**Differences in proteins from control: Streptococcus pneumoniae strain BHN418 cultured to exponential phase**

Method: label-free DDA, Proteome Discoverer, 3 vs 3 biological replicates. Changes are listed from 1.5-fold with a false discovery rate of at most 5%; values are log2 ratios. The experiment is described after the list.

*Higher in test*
gene_or_accession,protein,log2_ratio
psaA,Manganese ABC transporter substrate-binding lipoprotein PsaA,+5.0
sp_1648,manganese ABC transporter ATP-binding protein,+4.4
SP_1429,U32 family peptidase,+4.1
SP_1572,non-heme iron-containing ferritin,+4.1
sp_2136,choline binding protein PcpA,+3.2
SP_0641,serine protease,+3.1
SP_1292,SAP domain-containing protein,+3.0
pyrK,"Dihydroorotate dehydrogenase B (NAD(+)), electron transfer subunit",+3.0
SP_1706,Uncharacterized protein,+2.8
rlmN,Probable dual-specificity RNA methyltransferase RlmN,+2.8
SP_0577,PTS system beta-glucosides-specific transporter subunit IIABC,+2.7
SP_1705,Uncharacterized protein,+2.6
SP_1157,voltage-gated chloride channel family protein,+2.2
pyrF,Orotidine 5'-phosphate decarboxylase,+2.1
SP_1901,Uncharacterized RNA methyltransferase SP_1901,+1.9
sp_0980,O-methyltransferase,+1.9
SP_1704,ABC transporter ATP-binding protein,+1.9
SP_0008,Cell division protein DivIC (FtsB),+1.8
SP_0866,DUF3272 domain-containing protein,+1.7
adhE,Aldehyde-alcohol dehydrogenase,+1.6
sp_1662,hypothetical protein,+1.6
sp_0048,phosphoribosylglycinamide formyltransferase (EC:2.1.2.2),+1.6
sp_1203,transcriptional repressor,+1.6
pvaA,Pneumococcal vaccine antigen A,+1.5
SP_1471,oxidoreductase,+1.5
sp_0749,branched-chain amino acid ABC transporter substrate-binding protein,+1.5
sp_1002,adhesion lipoprotein,+1.3
sp_0335,cell division protein FtsL,+1.3
whiA,Probable cell division protein WhiA,+1.3
sp_1615,transketolase (EC:2.2.1.1),+1.3
sp_1386,spermidine/putrescine ABC transporter spermidine/putrescine-binding protein,+1.2
SP_1805,UPF0337 protein SP_1805,+1.2
SP_1034,iron ABC transporter permease,+1.2
SP_1545,Cell wall elongation regulator TseB-like domain-containing protein,+1.2
aliA,Oligopeptide-binding protein AliA,+1.1
walR,Transcriptional regulatory protein WalR,+1.1
SP_1472,oxidoreductase,+1.1
pseudogene,namex89,+1.1
carB,Carbamoyl phosphate synthase large chain,+1.1
SP_0984,phosphoglycerate mutase,+1.0
SP_0647,PTS system transporter subunit IIC,+1.0
SP_1230,phosphopantothenate--cysteine ligase,+1.0
SP_0770,ABC transporter ATP-binding protein,+1.0
sp_0054,phosphoribosylaminoimidazole carboxylase ATPase subunit (EC:4.1.1.21),+0.9
SP_1802,Alkaline shock response membrane anchor protein AmaP,+0.9
ponA,Penicillin-binding protein 1A,+0.9
SP_0987,Lysozyme,+0.9
rsgA,Small ribosomal subunit biogenesis GTPase RsgA,+0.9
SP_1423,transcriptional repressor,+0.9
sp_1286,uracil permease,+0.9
carA,Carbamoyl phosphate synthase small chain,+0.9
NrdH-redoxin,namex1155,+0.8
ilvD,Dihydroxy-acid dehydratase,+0.8
metAA,Homoserine O-acetyltransferase,+0.8
rexA,Exonuclease/helicase subunit RexA,+0.8
sp_0872,D-alanyl-D-alanine carboxypeptidase,+0.8
sp_2010,penicillin-binding protein 2A,+0.8
sp_1185,PTS system lactose-specific transporter subunit IIBC,+0.8
SP_1069,ABC transporter substrate-binding protein,+0.8
purM,Phosphoribosylformylglycinamidine cyclo-ligase,+0.8
SP_0946,S1 motif domain-containing protein,+0.8
SP_1716,ABC-2 type transporter transmembrane domain-containing protein,+0.8
spuA,Pullulanase A,+0.8
pbpX,Penicillin-binding protein 2x,+0.7
SP_1378,Methyltransferase,+0.7
potA,Spermidine/putrescine import ATP-binding protein PotA,+0.7
sp_0446,acetolactate synthase 3 regulatory subunit (EC:2.2.1.6),+0.7
malX,Maltooligosaccharide ABC transporter solute-binding lipoprotein,+0.7
glgA,Glycogen synthase,+0.7
SP_1071,ABC transporter ATP-binding protein,+0.7
SP_1127,Uncharacterized protein,+0.7
SP_1804,general stress protein 24,+0.7
pcsB,Peptidoglycan hydrolase PcsB,+0.7
secA2,Protein translocase subunit SecA 2,+0.7
sp_1075,glycosyl transferase CpoA,+0.7
SP_0801,"Peptidase, U32 family",+0.7
SP_1520,acetyltransferase,+0.7
SP_2128,transketolase,+0.7
sp_0648,beta-galactosidase,+0.7
endA,DNA-entry nuclease,+0.7
SP_0666,AB hydrolase-1 domain-containing protein,+0.7
rsmG,Ribosomal RNA small subunit methyltransferase G,+0.7
rnz,Ribonuclease Z,+0.6
sp_0445,acetolactate synthase catalytic subunit (EC:2.2.1.6),+0.6
lepB,Signal peptidase I,+0.6
sp_0346,capsular polysaccharide biosynthesis protein Cps4A,+0.6
SP_0149,D-Methionin-Transportsystem Substrat-bindendes Protein,+0.6
SP_0412,ManO,+0.6
SP_0191,SP-0191-like C-terminal domain-containing protein,+0.6
uvrC,UvrABC system protein C,+0.6
SP_0892,"type I restriction-modification system, R subunit",+0.6
ung,Uracil-DNA glycosylase,+0.6
SP_0673,Cystathionine beta-lyase,+0.6
sp_0046,amidophosphoribosyltransferase (EC:2.4.2.14),+0.6
penA,Penicillin-binding protein 2B,+0.6
coaA,Pantothenate kinase,+0.6
pyrB,Aspartate carbamoyltransferase catalytic subunit,+0.6
xpt,Xanthine phosphoribosyltransferase,+0.6
sp_0920,carboxynorspermidine decarboxylase,+0.6

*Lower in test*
id,protein,log2_ratio
SP_1871,iron-compound ABC transporter ATP-binding protein,-7.3
SP_1872,iron-compound ABC transporter iron-compound-binding protein,-4.5
SP_1578,Methyltransferase,-3.5
sp_0357,UDP-N-acetylglucosamine-2-epimerase,-3.5
sp_0626,branched-chain amino acid transport system II carrier protein,-3.0
trhO,tRNA uridine(34) hydroxylase,-2.5
tpx,Thiol peroxidase,-2.2
sp_x1689,anotationx1689,-2.0
SP_0204,acetyltransferase,-1.9
SP_0332,DUF3278 domain-containing protein,-1.9
sodA,Superoxide dismutase [Mn],-1.8
sp_0599,transmembrane protein Vexp1,-1.8
SP_1714,GntR family transcriptional regulator,-1.6
SP_0267,Oxidoreductase,-1.5
SP_0098,DUF4097 domain-containing protein,-1.5
SP_2021,glycosyl hydrolase,-1.5
ruvA,Holliday junction branch migration complex subunit RuvA,-1.5
sp_0600,ABC transporter ATP-binding protein,-1.5
SP_0075,phosphorylase Pnp/Udp family protein,-1.4
glpO,Alpha-glycerophosphate oxidase,-1.4
SP_0153,Membrane protein,-1.4
SP_1111,DUF2179 domain-containing protein,-1.4
SP_2129,PTS system ascorbate-specific transporter subunit IIC,-1.4
SP_0112,amino acid ABC transporter substrate-binding protein,-1.3
SP_0198,putatives Lipocalin,-1.3
SP_2234,TetR family transcriptional regulator,-1.3
SP_2239,serine protease,-1.3
SP_0869,class-V aminotransferase,-1.3
SP_0182,methylcrotonoyl-CoA carboxylase,-1.2
SP_0097,conserved_domain_protein,-1.2
SP_1646,metallo-beta-lactamase superfamily protein,-1.2
SP_2096,N-acetyldiaminopimelate deacetylase,-1.2
SP_1501,amino acid ABC transporter ATP-binding protein,-1.1
SP_1863,MarR family transcriptional regulator,-1.1
pdxT,Pyridoxal 5'-phosphate synthase subunit PdxT,-1.1
sp_1284,hypothetical protein,-1.1
SP_1634,Lipase,-1.1
tmcAL,tRNA(Met) cytidine acetate ligase,-1.1
dapH,"2,3,4,5-tetrahydropyridine-2,6-dicarboxylate N-acetyltransferase",-1.1
SP_0867,ABC transporter ATP-binding protein,-1.1
sp_x1750,anotationx1750,-1.1
SP_0912,ABC transporter ATP-binding protein,-1.1
fmt,Methionyl-tRNA formyltransferase,-1.1
SP_0731,Conserved domain protein,-1.0
pepT,Peptidase T,-1.0
sp_0202,anaerobic ribonucleoside triphosphate reductase (EC:1.17.4.2),-1.0
SP_0871,intein-containing protein,-1.0
sp_1499,bacterocin transport accessory protein,-1.0
SP_0159,Nramp family metal ion transporter,-1.0
SP_1546,conserved_domain_protein,-1.0
fsa,Probable fructose-6-phosphate aldolase,-1.0
sp_0784,glutathione reductase (EC:1.8.1.7),-0.9
SP_2156,SPFH_domain/Band_7_family,-0.9
SP_0187,peptidase M24 family protein,-0.9
sp_x1495,anotationx1495,-0.9
serS,Serine--tRNA ligase,-0.9
SP_0192,UPF0297 protein SP_0192,-0.9
SP_0868,FeS assembly protein SufD,-0.9
SP_0033,CoA-binding domain-containing protein,-0.9
sp_1894,sucrose phosphorylase,-0.9
SP_0100,Transcription regulator PadR N-terminal domain-containing protein,-0.9
sp_0038,acyl carrier protein,-0.9
rimP,Ribosome maturation factor RimP,-0.9
SP_2095,5-formyltetrahydrofolate cyclo-ligase,-0.9
sp_0726,phosphomethylpyrimidine kinase (EC:2.7.4.7),-0.9
SP_2039,Uncharacterized protein,-0.9
SP_2073,ABC transporter ATP-binding protein/permease,-0.8
SP_2023,PTS system transporter subunit IIB,-0.8
sp_0035,aromatic amino acid aminotransferase,-0.8
rpoY,DNA-directed RNA polymerase subunit epsilon,-0.8
SP_2054,DNA binding protein,-0.8
SP_1296,Chorismate mutase,-0.8
lacG2,6-phospho-beta-galactosidase 2,-0.8
SP_1017,Probable tautomerase SP_1017,-0.8
SP_0791,aldo/keto reductase,-0.8
SP_0163,transcriptional regulator PlcR,-0.8
SP_1394,amino acid ABC transporter amino acid-binding protein,-0.8
SP_1502,amino acid ABC transporter permease,-0.8
SP_1164,"acetoin dehydrogenase, E1 component subunit alpha",-0.7
SP_0521,HIT family protein,-0.7
SP_0876,1-phosphofructokinase,-0.7
sp_0253,glycerol dehydrogenase (EC:1.1.1.6),-0.7
sp_2236,sensor histidine kinase ComD,-0.7
SP_0906,Type II restriction endonuclease DpnI,-0.7
SP_1160,lipoate-protein ligase,-0.7
sp_2206,ribosomal subunit interface protein,-0.7
SP_1862,SnoaL-like domain-containing protein,-0.7
ybeY,Endoribonuclease YbeY,-0.7
sp_1500,amino acid ABC transporter amino acid-binding protein,-0.7
sulD,Bifunctional folate synthesis protein,-0.7
SP_1025,Nucleoid-associated bacterial family protein,-0.7
SP_2196,ABC transporter ATP-binding protein,-0.7
SP_1161,"acetoin dehydrogenase complex, E3 component, dihydrolipoamide dehydrogenase",-0.7
SP_2064,HAD superfamily hydrolase,-0.7
zwf,Glucose-6-phosphate 1-dehydrogenase,-0.7
SP_1027,Extracellular protein,-0.7
SP_1903,Nucleoside triphosphate/diphosphate phosphatase,-0.7
sp_0527,sensor histidine kinase BlpH,-0.7
sp_1458,thioredoxin reductase,-0.7
spxB,Pyruvate oxidase,-0.7
SP_0479,Trk family potassium uptake protein,-0.7
SP_1653,ABC transporter ATP-binding protein,-0.7
gpsB,Cell cycle protein GpsB,-0.7
SP_0061,PTS system transporter subunit IIB,-0.7
SP_2145,cell wall antigen,-0.7
aroB,3-dehydroquinate synthase,-0.7
SP_0338,ATP-dependent Clp protease ATP-binding subunit,-0.7
SP_0265,glycosyl hydrolase,-0.7
SP_1701,phospho-2-dehydro-3-deoxyheptonate aldolase (EC:2.5.1.54),-0.7
hydrolase,namex1989,-0.6
SP_1407,HAD superfamily hydrolase,-0.6
SP_1676,N-acetylneuraminate lyase,-0.6
SP_1598,phosphomethylpyrimidine kinase (EC:2.7.4.7),-0.6
folE,GTP cyclohydrolase 1,-0.6
SP_1531,CsbD-like domain-containing protein,-0.6
SP_2240,spspoJ protein,-0.6
SP_0197,dihydrofolate synthetase,-0.6
pdxS,Pyridoxal 5'-phosphate synthase subunit PdxS,-0.6
aroC,Chorismate synthase,-0.6
SP_0804,4-methyl-5(b-hydroxyethyl)-thiazole monophosphate biosynthesis protein,-0.6
SP_2224,M16 family peptidase,-0.6
ndk,Nucleoside diphosphate kinase,-0.6
dnaA,Chromosomal replication initiator protein DnaA,-0.6
SP_1922,Probable transcriptional regulatory protein SP_1922,-0.6
pyrDA,Probable dihydroorotate dehydrogenase A (fumarate),-0.6
SP_0166,pyridoxal-dependent decarboxylase,-0.6
sp_0715,lactate oxidase,-0.6

The two groups: in vivo-mimicking metal medium (IVM-CDM) vs standard CDM. The serotype 6B strain BHN418 was cultured in a standard chemically defined medium or in a medium whose manganese, zinc, iron and other transition metals were set to concentrations found in human nasal fluid. Whole cells harvested in exponential phase were compared by label-free proteomics using the TIGR4 reference proteome. Metal limitation at mucosal surfaces is a known cue for pneumococcal gene regulation.

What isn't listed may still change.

Manganese import components PsaA and sp_1648 are among the strongest increases, together with ferritin and the choline-binding protein PcpA. The iron-compound ABC transporter ATPase SP_1871 shows the largest decrease, alongside its binding protein SP_1872, thiol peroxidase and manganese superoxide dismutase.